**Proteome of unstimulated wild-type immortalized mouse macrophages (rows 1–352 of 4939)**

Immortalized mouse macrophages were grown in serum-containing medium without stimulation and lysed whole. The proteins were separated briefly on a gel, digested and quantified by label-free mass spectrometry. These cells served as the wild-type baseline in a study of how the membrane protein MARCKS shapes the response to bacterial lipopolysaccharide.

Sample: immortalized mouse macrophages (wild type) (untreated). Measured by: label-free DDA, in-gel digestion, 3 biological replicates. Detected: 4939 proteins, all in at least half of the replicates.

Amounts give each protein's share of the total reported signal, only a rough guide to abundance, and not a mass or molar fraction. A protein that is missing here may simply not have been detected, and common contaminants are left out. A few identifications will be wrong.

- Histone H4 (H4c1) [P62806] | 2.6%
- Nucleoside diphosphate kinase A (Nme1) [P15532] | 2.2%
- Elongation factor 1-alpha 1 (Eef1a1) [P10126] | 1.9%
- Heat shock cognate 71 kDa protein (Hspa8) [P63017] | 1.7%
- Histone H2A type 2-C (H2ac20) [Q64523] | 1.6%
- Heat shock protein HSP 90-beta (Hsp90ab1) [P11499] | 1.5%
- Small ribosomal subunit protein eS1 (Rps3a) [P97351] | 1.3%
- Pyruvate kinase PKM (Pkm) [P52480] | 1.1%
- Glyceraldehyde-3-phosphate dehydrogenase (Gapdh) [P16858] | 0.89%
- Glutamine--tRNA ligase (Qars1) [Q8BML9] | 0.85%
- Plastin-2 (Lcp1) [Q61233] | 0.82%
- Elongation factor 2 (Eef2) [P58252] | 0.7%
- Alpha-enolase (Eno1) [P17182] | 0.7%
- Tubulin alpha-1C chain (Tuba1c) [P68373] | 0.66%
- Endoplasmin (Hsp90b1) [P08113] | 0.65%
- L-lactate dehydrogenase A chain (Ldha) [P06151] | 0.64%
- 60 kDa heat shock protein, mitochondrial (Hspd1) [P63038] | 0.62%
- Nucleolin (Ncl) [P09405] | 0.62%
- Myosin-9 (Myh9) [Q8VDD5] | 0.61%
- Fructose-bisphosphate aldolase A (Aldoa) [P05064] | 0.6%
- Endoplasmic reticulum chaperone BiP (Hspa5) [P20029] | 0.56%
- Peroxiredoxin-1 (Prdx1) [P35700] | 0.52%
- Eukaryotic initiation factor 4A-I (Eif4a1) [P60843] | 0.51%
- Protein disulfide-isomerase A3 (Pdia3) [P27773] | 0.51%
- ATP synthase F(1) complex subunit alpha, mitochondrial (Atp5f1a) [Q03265] | 0.51%
- Vimentin (Vim) [P20152] | 0.49%
- T-complex protein 1 subunit gamma (Cct3) [P80318] | 0.48%
- Tubulin beta-4B chain (Tubb4b) [P68372] | 0.47%
- ATP synthase F(1) complex catalytic subunit beta, mitochondrial (Atp5f1b) [P56480] | 0.46%
- Heat shock protein HSP 90-alpha (Hsp90aa1) [P07901] | 0.41%
- Phosphoglycerate kinase 1 (Pgk1) [P09411] | 0.41%
- Plectin (Plec) [Q9QXS1] | 0.38%
- Peptidyl-prolyl cis-trans isomerase A (Ppia) [P17742] | 0.35%
- CYFIP-related Rac1 interactor B (Cyrib) [Q921M7] | 0.35%
- Ubiquitin-ribosomal protein eS31 fusion protein (Rps27a) [P62983] | 0.35%
- Transketolase (Tkt) [P40142] | 0.35%
- Serine-threonine kinase receptor-associated protein (Strap) [Q9Z1Z2] | 0.35%
- Small ribosomal subunit protein uS4 (Rps9) [Q6ZWN5] | 0.33%
- Talin-1 (Tln1) [P26039] | 0.31%
- Phosphoglycerate mutase 1 (Pgam1) [Q9DBJ1] | 0.3%
- Small ribosomal subunit protein uS3 (Rps3) [P62908] | 0.28%
- ADP/ATP translocase 2 (Slc25a5) [P51881] | 0.28%
- Large ribosomal subunit protein uL3 (Rpl3) [P27659] | 0.27%
- Clathrin heavy chain 1 (Cltc) [Q68FD5] | 0.27%
- Galectin-3 (Lgals3) [P16110] | 0.27%
- Aldehyde dehydrogenase, mitochondrial (Aldh2) [P47738] | 0.26%
- Stress-70 protein, mitochondrial (Hspa9) [P38647] | 0.26%
- Polyadenylate-binding protein 1 (Pabpc1) [P29341] | 0.26%
- Cofilin-1 (Cfl1) [P18760] | 0.25%
- Fatty acid synthase (Fasn) [P19096] | 0.25%
- Annexin A5 (Anxa5) [P48036] | 0.25%
- Small ribosomal subunit protein uS5 (Rps2) [P25444] | 0.25%
- D-3-phosphoglycerate dehydrogenase (Phgdh) [Q61753] | 0.24%
- Small ribosomal subunit protein eS4 (Rps4x) [P62702] | 0.24%
- Protein disulfide-isomerase (P4hb) [P09103] | 0.24%
- Glucose-6-phosphate isomerase (Gpi) [P06745] | 0.23%
- T-complex protein 1 subunit theta (Cct8) [P42932] | 0.23%
- Large ribosomal subunit protein uL4 (Rpl4) [Q9D8E6] | 0.23%
- NPC intracellular cholesterol transporter 2 (Npc2) [Q9Z0J0] | 0.23%
- Filamin-A (Flna) [Q8BTM8] | 0.23%
- Pescadillo homolog (Pes1) [Q9EQ61] | 0.23%
- Elongation factor 1-gamma (Eef1g) [Q9D8N0] | 0.23%
- Large ribosomal subunit protein uL10 (Rplp0) [P14869] | 0.23%
- Importin-5 (Ipo5) [Q8BKC5] | 0.22%
- Small ribosomal subunit protein uS2 (Rpsa) [P14206] | 0.22%
- Calreticulin (Calr) [P14211] | 0.22%
- Prelamin-A/C (Lmna) [P48678] | 0.22%
- Moesin (Msn) [P26041] | 0.22%
- 14-3-3 protein epsilon (Ywhae) [P62259] | 0.22%
- Nucleoside diphosphate kinase B (Nme2) [Q01768] | 0.21%
- Malate dehydrogenase, mitochondrial (Mdh2) [P08249] | 0.21%
- T-complex protein 1 subunit beta (Cct2) [P80314] | 0.21%
- Histone H1.4 (H1-4) [P43274] | 0.21%
- Stalled ribosome sensor GCN1 (Gcn1) [E9PVA8] | 0.21%
- Transitional endoplasmic reticulum ATPase (Vcp) [Q01853] | 0.21%
- Profilin-1 (Pfn1) [P62962] | 0.2%
- GTP-binding nuclear protein Ran (Ran) [P62827] | 0.2%
- Cytoplasmic dynein 1 heavy chain 1 (Dync1h1) [Q9JHU4] | 0.2%
- Small ribosomal subunit protein uS9 (Rps16) [P14131] | 0.2%
- Large ribosomal subunit protein eL6 (Rpl6) [P47911] | 0.19%
- Rab GDP dissociation inhibitor beta (Gdi2) [Q61598] | 0.19%
- Dolichyl-diphosphooligosaccharide--protein glycosyltransferase subunit 1 (Rpn1) [Q91YQ5] | 0.19%
- Serine hydroxymethyltransferase, mitochondrial (Shmt2) [Q9CZN7] | 0.19%
- Heterogeneous nuclear ribonucleoproteins A2/B1 (Hnrnpa2b1) [O88569] | 0.19%
- T-complex protein 1 subunit delta (Cct4) [P80315] | 0.19%
- Small ribosomal subunit protein RACK1 (Rack1) [P68040] | 0.19%
- Ferritin light chain 1 (Ftl1) [P29391] | 0.19%
- Proliferation-associated protein 2G4 (Pa2g4) [P50580] | 0.18%
- Large ribosomal subunit protein uL30 (Rpl7) [P14148] | 0.18%
- Large ribosomal subunit protein eL8 (Rpl7a) [P12970] | 0.18%
- Bifunctional purine biosynthesis protein ATIC (Atic) [Q9CWJ9] | 0.18%
- T-complex protein 1 subunit zeta (Cct6a) [P80317] | 0.18%
- Triosephosphate isomerase (Tpi1) [P17751] | 0.18%
- Nucleophosmin (Npm1) [Q61937] | 0.17%
- Eukaryotic translation initiation factor 5A-1 (Eif5a) [P63242] | 0.17%
- Probable ATP-dependent RNA helicase DDX5 (Ddx5) [Q61656] | 0.17%
- T-complex protein 1 subunit epsilon (Cct5) [P80316] | 0.17%
- Large ribosomal subunit protein eL27 (Rpl27) [P61358] | 0.17%
- Small ribosomal subunit protein uS13 (Rps18) [P62270] | 0.17%
- Heterogeneous nuclear ribonucleoprotein U (Hnrnpu) [Q8VEK3] | 0.17%
- Tubulin beta-5 chain (Tubb5) [P99024] | 0.16%
- Aspartate aminotransferase, mitochondrial (Got2) [P05202] | 0.16%
- Heterogeneous nuclear ribonucleoprotein A3 (Hnrnpa3) [Q8BG05] | 0.16%
- Transaldolase (Taldo1) [Q93092] | 0.16%
- Small ribosomal subunit protein uS15 (Rps13) [P62301] | 0.16%
- Ras GTPase-activating-like protein IQGAP1 (Iqgap1) [Q9JKF1] | 0.16%
- Heterogeneous nuclear ribonucleoprotein A1 (Hnrnpa1) [P49312] | 0.15%
- Myb-binding protein 1A (Mybbp1a) [Q7TPV4] | 0.15%
- Importin subunit beta-1 (Kpnb1) [P70168] | 0.15%
- Prohibitin-2 (Phb2) [O35129] | 0.15%
- Heat shock 70 kDa protein 4 (Hspa4) [Q61316] | 0.14%
- T-complex protein 1 subunit alpha (Tcp1) [P11983] | 0.14%
- Large ribosomal subunit protein eL18 (Rpl18) [P35980] | 0.14%
- Prohibitin 1 (Phb1) [P67778] | 0.14%
- Adenylyl cyclase-associated protein 1 (Cap1) [P40124] | 0.14%
- V-type proton ATPase catalytic subunit A (Atp6v1a) [P50516] | 0.14%
- Large ribosomal subunit protein uL6 (Rpl9) [P51410] | 0.14%
- Aconitate hydratase, mitochondrial (Aco2) [Q99KI0] | 0.14%
- Rho GDP-dissociation inhibitor 1 (Arhgdia) [Q99PT1] | 0.14%
- Coactosin-like protein (Cotl1) [Q9CQI6] | 0.14%
- Stress-induced-phosphoprotein 1 (Stip1) [Q60864] | 0.14%
- Small ribosomal subunit protein eS7 (Rps7) [P62082] | 0.13%
- Proliferating cell nuclear antigen (Pcna) [P17918] | 0.13%
- Cathepsin D (Ctsd) [P18242] | 0.13%
- TELO2-interacting protein 1 homolog (Tti1) [Q91V83] | 0.13%
- Large ribosomal subunit protein uL1 (Rpl10a) [P53026] | 0.13%
- Small ribosomal subunit protein eS8 (Rps8) [P62242] | 0.13%
- Eukaryotic translation initiation factor 3 subunit A (Eif3a) [P23116] | 0.13%
- rRNA 2'-O-methyltransferase fibrillarin (Fbl) [P35550] | 0.13%
- Calnexin (Canx) [P35564] | 0.13%
- T-complex protein 1 subunit eta (Cct7) [P80313] | 0.13%
- Macrophage-capping protein (Capg) [P24452] | 0.13%
- Alpha-actinin-4 (Actn4) [P57780] | 0.13%
- Phosphoserine aminotransferase (Psat1) [Q99K85] | 0.12%
- 10 kDa heat shock protein, mitochondrial (Hspe1) [Q64433] | 0.12%
- Adenosylhomocysteinase (Ahcy) [P50247] | 0.12%
- Spliceosome RNA helicase Ddx39b (Ddx39b) [Q9Z1N5] | 0.12%
- 14-3-3 protein zeta/delta (Ywhaz) [P63101] | 0.12%
- Small ribosomal subunit protein eS19 (Rps19) [Q9CZX8] | 0.12%
- Large ribosomal subunit protein uL13 (Rpl13a) [P19253] | 0.12%
- Heterogeneous nuclear ribonucleoprotein L (Hnrnpl) [Q8R081] | 0.12%
- Glucose-6-phosphate 1-dehydrogenase X (G6pdx) [Q00612] | 0.12%
- Non-selective voltage-gated ion channel VDAC2 (Vdac2) [Q60930] | 0.12%
- ATP-dependent RNA helicase DDX3Y (Ddx3y) [Q62095] | 0.12%
- 26S proteasome regulatory subunit 6B (Psmc4) [P54775] | 0.12%
- Gelsolin (Gsn) [P13020] | 0.12%
- Large ribosomal subunit protein uL11 (Rpl12) [P35979] | 0.12%
- Coronin-1A (Coro1a) [O89053] | 0.12%
- Ubiquitin-like modifier-activating enzyme 1 (Uba1) [Q02053] | 0.12%
- Actin-related protein 2/3 complex subunit 2 (Arpc2) [Q9CVB6] | 0.12%
- Hexokinase-2 (Hk2) [O08528] | 0.12%
- Exportin-2 (Cse1l) [Q9ERK4] | 0.11%
- Glutamate dehydrogenase 1, mitochondrial (Glud1) [P26443] | 0.11%
- Staphylococcal nuclease domain-containing protein 1 (Snd1) [Q78PY7] | 0.11%
- Isocitrate dehydrogenase [NADP], mitochondrial (Idh2) [P54071] | 0.11%
- Heterogeneous nuclear ribonucleoprotein M (Hnrnpm) [Q9D0E1] | 0.11%
- 6-phosphogluconate dehydrogenase, decarboxylating (Pgd) [Q9DCD0] | 0.11%
- Ribosomal protein S6 kinase alpha-1 (Rps6ka1) [P18653] | 0.11%
- Small ribosomal subunit protein eS25 (Rps25) [P62852] | 0.11%
- Small ribosomal subunit protein uS8 (Rps15a) [P62245] | 0.11%
- Small ribosomal subunit protein uS17 (Rps11) [P62281] | 0.11%
- Large ribosomal subunit protein eL13 (Rpl13) [P47963] | 0.11%
- Aldo-keto reductase family 1 member A1 (Akr1a1) [Q9JII6] | 0.11%
- Sorting nexin-2 (Snx2) [Q9CWK8] | 0.11%
- Leucine-rich PPR motif-containing protein, mitochondrial (Lrpprc) [Q6PB66] | 0.11%
- Tropomyosin alpha-3 chain (Tpm3) [P21107] | 0.1%
- Hsc70-interacting protein (St13) [Q99L47] | 0.1%
- Tyrosine-protein phosphatase non-receptor type 6 (Ptpn6) [P29351] | 0.1%
- Arginine--tRNA ligase, cytoplasmic (Rars1) [Q9D0I9] | 0.1%
- Large ribosomal subunit protein eL14 (Rpl14) [Q9CR57] | 0.1%
- Ribonuclease P protein subunit p30 (Rpp30) [O88796] | 0.1%
- 26S proteasome non-ATPase regulatory subunit 11 (Psmd11) [Q8BG32] | 0.1%
- Non-selective voltage-gated ion channel VDAC1 (Vdac1) [Q60932] | 0.1%
- Tryptophan--tRNA ligase, cytoplasmic (Wars1) [P32921] | 0.1%
- S-formylglutathione hydrolase (Esd) [Q9R0P3] | 0.099%
- Small ribosomal subunit protein uS7 (Rps5) [P97461] | 0.097%
- ATP-citrate synthase (Acly) [Q91V92] | 0.097%
- Large ribosomal subunit protein uL18 (Rpl5) [P47962] | 0.096%
- Aspartate--tRNA ligase, cytoplasmic (Dars1) [Q922B2] | 0.095%
- Peroxiredoxin-6 (Prdx6) [O08709] | 0.095%
- WD repeat and HMG-box DNA-binding protein 1 (Wdhd1) [P59328] | 0.095%
- Translationally-controlled tumor protein (Tpt1) [P63028] | 0.093%
- Protein SET (Set) [Q9EQU5] | 0.093%
- Nucleolar RNA helicase 2 (Ddx21) [Q9JIK5] | 0.092%
- DNA replication licensing factor MCM2 (Mcm2) [P97310] | 0.092%
- Histone H1.2 (H1-2) [P15864] | 0.091%
- Sodium/potassium-transporting ATPase subunit alpha-1 (Atp1a1) [Q8VDN2] | 0.091%
- Fatty acid-binding protein 5 (Fabp5) [Q05816] | 0.091%
- V-type proton ATPase subunit B, brain isoform (Atp6v1b2) [P62814] | 0.091%
- Serine/threonine-protein phosphatase 2A 65 kDa regulatory subunit A alpha isoform (Ppp2r1a) [Q76MZ3] | 0.09%
- Eukaryotic translation initiation factor 3 subunit B (Eif3b) [Q8JZQ9] | 0.09%
- Small ribosomal subunit protein eS6 (Rps6) [P62754] | 0.09%
- Aldo-keto reductase family 1 member B1 (Akr1b1) [P45376] | 0.089%
- Lamin-B1 (Lmnb1) [P14733] | 0.089%
- Bifunctional glutamate/proline--tRNA ligase (Eprs1) [Q8CGC7] | 0.089%
- Citrate synthase, mitochondrial (Cs) [Q9CZU6] | 0.089%
- Biliverdin reductase A (Blvra) [Q9CY64] | 0.088%
- Aspartate aminotransferase, cytoplasmic (Got1) [P05201] | 0.088%
- Ubiquitin-like modifier-activating enzyme ATG7 (Atg7) [Q9D906] | 0.088%
- Transgelin-2 (Tagln2) [Q9WVA4] | 0.088%
- Proteasome subunit alpha type-7 (Psma7) [Q9Z2U0] | 0.088%
- Large ribosomal subunit protein uL5 (Rpl11) [Q9CXW4] | 0.088%
- Heterogeneous nuclear ribonucleoprotein A/B (Hnrnpab) [Q99020] | 0.087%
- Protein disulfide-isomerase A6 (Pdia6) [Q922R8] | 0.087%
- Serine/threonine-protein kinase D3 (Prkd3) [Q8K1Y2] | 0.086%
- UDP-N-acetylhexosamine pyrophosphorylase-like protein 1 (Uap1l1) [Q3TW96] | 0.085%
- Malate dehydrogenase, cytoplasmic (Mdh1) [P14152] | 0.083%
- Eukaryotic translation initiation factor 3 subunit L (Eif3l) [Q8QZY1] | 0.083%
- Proliferation marker protein Ki-67 (Mki67) [E9PVX6] | 0.083%
- Annexin A2 (Anxa2) [P07356] | 0.083%
- Serine--tRNA ligase, cytoplasmic (Sars1) [P26638] | 0.082%
- Poly(rC)-binding protein 1 (Pcbp1) [P60335] | 0.082%
- Small ribosomal subunit protein uS10 (Rps20) [P60867] | 0.082%
- Multifunctional protein CAD (Cad) [B2RQC6] | 0.081%
- Peptidyl-prolyl cis-trans isomerase B (Ppib) [P24369] | 0.081%
- Tumor protein D54 (Tpd52l2) [Q9CYZ2] | 0.081%
- Large ribosomal subunit protein uL14 (Rpl23) [P62830] | 0.081%
- Actin-related protein 2/3 complex subunit 4 (Arpc4) [P59999] | 0.081%
- Isoleucine--tRNA ligase, cytoplasmic (Iars1) [Q8BU30] | 0.081%
- U5 small nuclear ribonucleoprotein 200 kDa helicase (Snrnp200) [Q6P4T2] | 0.08%
- DNA-directed RNA polymerase I subunit RPA49 (Polr1e) [Q8K202] | 0.08%
- Valine--tRNA ligase (Vars1) [Q9Z1Q9] | 0.08%
- Hypoxia up-regulated protein 1 (Hyou1) [Q9JKR6] | 0.08%
- Ras-related protein Rab-7a (Rab7a) [P51150] | 0.079%
- Actin-related protein 3 (Actr3) [Q99JY9] | 0.079%
- SUMO-activating enzyme subunit 1 (Sae1) [Q9R1T2] | 0.078%
- Sarcoplasmic/endoplasmic reticulum calcium ATPase 2 (Atp2a2) [O55143] | 0.078%
- Eukaryotic translation initiation factor 3 subunit C (Eif3c) [Q8R1B4] | 0.078%
- Splicing factor, proline- and glutamine-rich (Sfpq) [Q8VIJ6] | 0.077%
- Nucleosome assembly protein 1-like 1 (Nap1l1) [P28656] | 0.077%
- Pre-mRNA-processing-splicing factor 8 (Prpf8) [Q99PV0] | 0.077%
- Insulin-degrading enzyme (Ide) [Q9JHR7] | 0.077%
- Large ribosomal subunit protein uL2 (Rpl8) [P62918] | 0.077%
- Peptidyl-prolyl cis-trans isomerase FKBP4 (Fkbp4) [P30416] | 0.076%
- V-type proton ATPase subunit C 1 (Atp6v1c1) [Q9Z1G3] | 0.076%
- Small ribosomal subunit protein eS10 (Rps10) [P63325] | 0.076%
- C-1-tetrahydrofolate synthase, cytoplasmic (Mthfd1) [Q922D8] | 0.076%
- Inosine-5'-monophosphate dehydrogenase 2 (Impdh2) [P24547] | 0.076%
- Ribosome-binding protein 1 (Rrbp1) [Q99PL5] | 0.075%
- Elongation factor Tu, mitochondrial (Tufm) [Q8BFR5] | 0.075%
- 26S proteasome non-ATPase regulatory subunit 2 (Psmd2) [Q8VDM4] | 0.075%
- Annexin A3 (Anxa3) [O35639] | 0.075%
- Y-box-binding protein 1 (Ybx1) [P62960] | 0.075%
- Vacuolar protein sorting-associated protein 35 (Vps35) [Q9EQH3] | 0.075%
- Exportin-1 (Xpo1) [Q6P5F9] | 0.075%
- Eukaryotic translation initiation factor 4 gamma 1 (Eif4g1) [Q6NZJ6] | 0.074%
- Eukaryotic translation initiation factor 3 subunit E (Eif3e) [P60229] | 0.074%
- Nucleolar protein 56 (Nop56) [Q9D6Z1] | 0.074%
- DNA replication licensing factor MCM6 (Mcm6) [P97311] | 0.074%
- ADP-ribosylation factor 1 (Arf1) [P84078] | 0.073%
- Eukaryotic translation initiation factor 2 subunit 1 (Eif2s1) [Q6ZWX6] | 0.073%
- Thioredoxin domain-containing protein 5 (Txndc5) [Q91W90] | 0.072%
- Filamin-B (Flnb) [Q80X90] | 0.071%
- Cytoskeleton-associated protein 4 (Ckap4) [Q8BMK4] | 0.071%
- Nascent polypeptide-associated complex subunit alpha, muscle-specific form (Naca) [P70670] | 0.071%
- Histidine--tRNA ligase, cytoplasmic (Hars1) [Q61035] | 0.071%
- Porphobilinogen deaminase (Hmbs) [P22907] | 0.071%
- Large ribosomal subunit protein eL15 (Rpl15) [Q9CZM2] | 0.071%
- RuvB-like 2 (Ruvbl2) [Q9WTM5] | 0.071%
- Small ribosomal subunit protein eS17 (Rps17) [P63276] | 0.07%
- Ras GTPase-activating protein-binding protein 1 (G3bp1) [P97855] | 0.07%
- Actin-related protein 2 (Actr2) [P61161] | 0.07%
- 26S proteasome non-ATPase regulatory subunit 1 (Psmd1) [Q3TXS7] | 0.07%
- Histone H1.5 (H1-5) [P43276] | 0.069%
- Dihydropyrimidinase-related protein 2 (Dpysl2) [O08553] | 0.069%
- Putative RNA-binding protein Luc7-like 1 (Luc7l) [Q9CYI4] | 0.069%
- Protein-glutamine gamma-glutamyltransferase 2 (Tgm2) [P21981] | 0.069%
- Prostaglandin reductase-3 (Ptgr3) [Q8BGC4] | 0.068%
- Ribonuclease inhibitor (Rnh1) [Q91VI7] | 0.068%
- Eukaryotic translation initiation factor 2 subunit 3, X-linked (Eif2s3x) [Q9Z0N1] | 0.068%
- Sorting nexin-5 (Snx5) [Q9D8U8] | 0.068%
- ATP-dependent RNA helicase A (Dhx9) [O70133] | 0.068%
- Lysosomal protective protein (Ctsa) [P16675] | 0.067%
- Annexin A6 (Anxa6) [P14824] | 0.067%
- Proteasome subunit alpha type-1 (Psma1) [Q9R1P4] | 0.067%
- Protein phosphatase 1A (Ppm1a) [P49443] | 0.066%
- Nuclear migration protein nudC (Nudc) [O35685] | 0.066%
- Eukaryotic initiation factor 4A-III (Eif4a3) [Q91VC3] | 0.066%
- Alanine--tRNA ligase, cytoplasmic (Aars1) [Q8BGQ7] | 0.066%
- Dual specificity protein kinase CLK3 (Clk3) [O35492] | 0.066%
- Elongation factor 1-beta (Eef1b) [O70251] | 0.066%
- Ran GTPase-activating protein 1 (Rangap1) [P46061] | 0.066%
- WD repeat-containing protein 1 (Wdr1) [O88342] | 0.065%
- Heterogeneous nuclear ribonucleoproteins C1/C2 (Hnrnpc) [Q9Z204] | 0.065%
- Galectin-1 (Lgals1) [P16045] | 0.065%
- Small ribosomal subunit protein uS11 (Rps14) [P62264] | 0.065%
- Calcyclin-binding protein (Cacybp) [Q9CXW3] | 0.065%
- Polypyrimidine tract-binding protein 1 (Ptbp1) [P17225] | 0.065%
- Cullin-associated NEDD8-dissociated protein 1 (Cand1) [Q6ZQ38] | 0.064%
- E3 ubiquitin-protein ligase RNF213 (Rnf213) [E9Q555] | 0.064%
- Cold shock domain-containing protein E1 (Csde1) [Q91W50] | 0.064%
- Proteasome subunit alpha type-5 (Psma5) [Q9Z2U1] | 0.064%
- Lysine--tRNA ligase (Kars1) [Q99MN1] | 0.064%
- Microtubule-actin cross-linking factor 1, isoforms 1/2/3/4 (Macf1) [Q9QXZ0] | 0.063%
- Active regulator of SIRT1 (Rps19bp1) [Q8C6B9] | 0.063%
- Large ribosomal subunit protein uL24 (Rpl26) [P61255] | 0.063%
- Trifunctional purine biosynthetic protein adenosine-3 (Gart) [Q64737] | 0.063%
- Heterogeneous nuclear ribonucleoprotein H (Hnrnph1) [O35737] | 0.063%
- F-actin-capping protein subunit beta (Capzb) [P47757] | 0.063%
- Superkiller complex protein 8 (Skic8) [Q9ERF3] | 0.062%
- Cytosolic non-specific dipeptidase (Cndp2) [Q9D1A2] | 0.062%
- RuvB-like 1 (Ruvbl1) [P60122] | 0.062%
- Poly [ADP-ribose] polymerase 1 (Parp1) [P11103] | 0.061%
- Thioredoxin reductase 1, cytoplasmic (Txnrd1) [Q9JMH6] | 0.061%
- 116 kDa U5 small nuclear ribonucleoprotein component (Eftud2) [O08810] | 0.061%
- DNA topoisomerase 2-alpha (Top2a) [Q01320] | 0.06%
- Adhesion G protein-coupled receptor E1 (Adgre1) [Q61549] | 0.06%
- RNA-binding protein 28 (Rbm28) [Q8CGC6] | 0.06%
- Prolyl endopeptidase (Prep) [Q9QUR6] | 0.06%
- ATP-dependent RNA helicase DHX15 (Dhx15) [O35286] | 0.06%
- Tripeptidyl-peptidase 2 (Tpp2) [Q64514] | 0.06%
- Fermitin family homolog 3 (Fermt3) [Q8K1B8] | 0.06%
- Small subunit processome component 20 homolog (Utp20) [Q5XG71] | 0.059%
- Adenine phosphoribosyltransferase (Aprt) [P08030] | 0.059%
- Adenylosuccinate lyase (Adsl) [P54822] | 0.059%
- Thioredoxin (Txn) [P10639] | 0.059%
- F-actin-capping protein subunit alpha-1 (Capza1) [P47753] | 0.058%
- Catalase (Cat) [P24270] | 0.058%
- Transmembrane glycoprotein NMB (Gpnmb) [Q99P91] | 0.058%
- Structural maintenance of chromosomes protein 3 (Smc3) [Q9CW03] | 0.058%
- Heat shock protein 105 kDa (Hsph1) [Q61699] | 0.058%
- Transferrin receptor protein 1 (Tfrc) [Q62351] | 0.058%
- Transmembrane 9 superfamily member 4 (Tm9sf4) [Q8BH24] | 0.058%
- ATP-dependent RNA helicase DDX1 (Ddx1) [Q91VR5] | 0.057%
- High mobility group protein B1 (Hmgb1) [P63158] | 0.057%
- Large ribosomal subunit protein uL22 (Rpl17) [Q9CPR4] | 0.057%
- Large ribosomal subunit protein uL23 (Rpl23a) [P62751] | 0.057%
- Lupus La protein homolog (Ssb) [P32067] | 0.057%
- Ras-related C3 botulinum toxin substrate 2 (Rac2) [Q05144] | 0.057%
- Heterogeneous nuclear ribonucleoprotein F (Hnrnpf) [Q9Z2X1] | 0.057%
- Large ribosomal subunit protein eL21 (Rpl21) [O09167] | 0.056%
- Transcription intermediary factor 1-beta (Trim28) [Q62318] | 0.056%
- Ras-related protein Rab-14 (Rab14) [Q91V41] | 0.056%
- Caprin-1 (Caprin1) [Q60865] | 0.056%
- Thimet oligopeptidase (Thop1) [Q8C1A5] | 0.056%
- Dolichyl-diphosphooligosaccharide--protein glycosyltransferase subunit 2 (Rpn2) [Q9DBG6] | 0.056%
- Non-POU domain-containing octamer-binding protein (Nono) [Q99K48] | 0.056%
- Dual specificity mitogen-activated protein kinase kinase 1 (Map2k1) [P31938] | 0.056%
- Splicing factor 3B subunit 1 (Sf3b1) [Q99NB9] | 0.055%
- Tyrosine--tRNA ligase, cytoplasmic (Yars1) [Q91WQ3] | 0.055%
- Ras-related protein Rab-11B (Rab11b) [P46638] | 0.055%
- Ubiquitin carboxyl-terminal hydrolase 14 (Usp14) [Q9JMA1] | 0.055%
- Fumarate hydratase, mitochondrial (Fh) [P97807] | 0.055%
- ATP synthase peripheral stalk subunit OSCP, mitochondrial (Atp5po) [Q9DB20] | 0.055%
- MICOS complex subunit Mic60 (Immt) [Q8CAQ8] | 0.055%
- Superoxide dismutase [Cu-Zn] (Sod1) [P08228] | 0.055%
- Ras-related protein Rap-1b (Rap1b) [Q99JI6] | 0.054%
- Monofunctional C1-tetrahydrofolate synthase, mitochondrial (Mthfd1l) [Q3V3R1] | 0.054%
- Large ribosomal subunit protein eL31 (Rpl31) [P62900] | 0.054%
- NADH-cytochrome b5 reductase 3 (Cyb5r3) [Q9DCN2] | 0.054%
- 1-phosphatidylinositol 4,5-bisphosphate phosphodiesterase gamma-2 (Plcg2) [Q8CIH5] | 0.054%
- Glycine--tRNA ligase (Gars1) [Q9CZD3] | 0.054%

Histones, translation elongation factors, chaperones such as HSC70 and HSP90, and glycolytic enzymes (pyruvate kinase, GAPDH, enolase, lactate dehydrogenase A) dominate the top of the list, as expected for a proliferating cell line. Plastin-2 (Lcp1), a leukocyte-specific actin-bundling protein, and galectin-3 rank high and fit the macrophage identity.